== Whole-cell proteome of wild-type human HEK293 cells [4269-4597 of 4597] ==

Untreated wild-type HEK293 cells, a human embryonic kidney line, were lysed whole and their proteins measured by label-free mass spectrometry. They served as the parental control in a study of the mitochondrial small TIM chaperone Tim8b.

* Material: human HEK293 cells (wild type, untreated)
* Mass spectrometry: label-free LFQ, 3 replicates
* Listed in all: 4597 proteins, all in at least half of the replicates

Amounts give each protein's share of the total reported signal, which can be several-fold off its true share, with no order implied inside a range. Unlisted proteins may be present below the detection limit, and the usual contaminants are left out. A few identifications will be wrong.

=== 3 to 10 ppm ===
* AAMDC
* ABHD16A
* AFF4
* AGAP3
* ALG11
* ALG6
* ANAPC16
* ANO6
* ARMC8
* ARRDC1
* ATAD5
* B3GALT6
* BCR
* C17orf75
* C2CD5
* CASP6
* CBX2
* CDCA7L
* CDKN2AIPNL
* CHD3
* CHST14
* CIZ1
* CORO1A
* CRADD
* CYB5R4
* DACH1
* DAGLB
* DCST1
* DDX12P
* DEGS1
* DENND4C
* DGKE
* DROSHA
* DTL
* ELMO2
* ENDOD1
* ERAP1
* ERAP2
* ESRRA/ESRRB
* FBXL18
* FBXL20
* FBXW11
* FNBP4
* GGA1
* GOLGA4
* GPAA1
* GPAT3
* GPN3
* HAUS4
* HDDC3
* HOXA10/HOXA9/HOXD10/…
* IFRD2
* INPP5K
* INPPL1
* INTS5
* IPO13
* IQCB1
* IQSEC1
* ISCA1
* ITGA4
* JADE3
* KDM5C/KDM5D
* KLHL11
* LONP2
* LONRF2
* LPCAT2
* LRRC57
* MAN1A2
* MAP4K5
* MAP7D3
* MARK2
* MECP2
* MED12
* MET
* MICAL3
* MIER1
* MRPL52
* MTF2
* MTHFS
* MTIF2
* MYC
* MYO19
* NEMP1
* NGLY1
* NHERF2
* NTHL1
* ORC6
* PALS1
* PAM16
* PDF
* PDPK1/PDPK2P
* PDSS1
* PDZD8
* PFKFB3
* PHAF1
* PINX1
* PKN3
* PLCB3
* POLE2
* PRKACB
* PUS7L
* RABEP2
* RALGAPA1
* RBPMS/RBPMS2
* REL
* RFT1
* RFX1
* SIN3B
* SLC19A1
* SMYD3
* SNTB1
* SVIL
* TAOK2
* TBC1D24
* TMBIM6
* TMEM259
* TMEM41A
* TMUB1
* TOLLIP
* TRAF6
* TRAPPC13
* TRIM32
* TRIM56
* TTI2
* UAP1L1
* UBAC1
* UCKL1
* USF1
* USP8
* VPS52
* WDR45
* WRAP73
* ZMYM3
* ZMYND8

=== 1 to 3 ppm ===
* ABL2
* ADA
* ADAT2
* AKAP9
* AKIRIN2
* ALKBH4
* ANKRD27
* APOOL
* ARFGAP3
* ARFGEF2
* ARFGEF3
* ARHGEF6
* ASB3
* ATG2A
* BAK1
* BARGIN/SH3BP1
* BCAR1
* BMP2K
* BOD1
* BRF1
* BRMS1L
* BTN2A1
* C15orf39
* C15orf40
* C19orf47
* C5orf24
* CAAP1
* CADM4
* CAMK4
* CAMKK1
* CDC7
* CDK13
* CENPU
* CERS6
* CHKA
* CHMP6
* CIAO2A
* CLASRP
* CLSPN
* CNPY4
* COA1
* COQ3
* COQ5
* CSNK1D
* CTTNBP2NL
* DCP2
* DDX59
* DOCK11
* DOCK4
* DPY19L3
* DTNA
* DUS2
* DYNC2I2
* EAPP
* EIF2AK4
* EIF4ENIF1
* ELP4
* EMC9
* ENOSF1
* EP400
* EPHX2
* ESRP2
* EXOG
* FAM83D
* FBXO21
* FBXO30
* FEM1B
* FLCN
* FLYWCH2
* FMNL2
* FSTL1
* FUCA2
* FYTTD1
* GCAT
* GCC2
* GCHFR
* GGT7
* GLB1L2
* GPCPD1
* GRN
* HEATR5A
* HECA
* HSD17B11
* HSD17B8
* IFT74
* INPP5B
* INTS6
* ITGA6
* ITSN1
* KDM4A
* KDM5A
* KIAA0319L
* KIAA1671
* KIF3B
* KMT2D
* L1RE1
* L3HYPDH
* LIG4
* LIN9
* LZTR1
* MALSU1
* MAN1B1
* MEAF6
* MED6
* MIOS
* MIS12
* MT-ND4
* MTFR1L
* MTX3
* MYO9B
* NBAS
* NUS1
* ORMDL1/ORMDL3/ORMDL2
* PCDH7
* PDPR
* PHF23
* PHKB
* PIGO
* PIP4P1
* PLXNA1
* PNISR
* PPP6R2
* PRORP
* PXMP2
* PYROXD1
* RAB4B
* RB1
* RC3H2/RC3H1
* RINT1
* RMC1
* RMND1
* RRP36
* RSRC2
* RXRB
* SENP2
* SETD1A
* SFN
* SHC1
* SKI
* SLC12A9
* SLC25A32
* SLC35B2
* SLU7
* SNCA
* SPAST
* STK11IP
* STX8
* SULT1A4/SULT1A3
* SYNJ1
* TADA3
* TAP2
* TASOR2
* TBP/TBPL2
* TEFM
* TMEM102
* TRAPPC2B/TRAPPC2
* TRAPPC6B
* TRMT10A
* TSC22D4
* TSEN15
* UBE2J2
* UCK1
* USP34
* WDR47
* WDR89
* YIPF3
* ZBTB10
* ZBTB33
* ZBTB7A
* ZCCHC12
* ZFAND5
* ZFC3H1
* ZFP82
* ZMIZ1
* ZMYND19
* ZNF224
* ZNF281
* ZNF444
* ZNF574
* ZNF579
* ZNF592
* ZNF629
* ZNF689
* ZNF830

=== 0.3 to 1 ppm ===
* AMBRA1
* BCAP29
* CDCA3
* CRIPT
* KCTD10
* KDM6A
* PDP1
* PXDN
* SYK

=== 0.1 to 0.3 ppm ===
* SPTY2D1
* ZNF771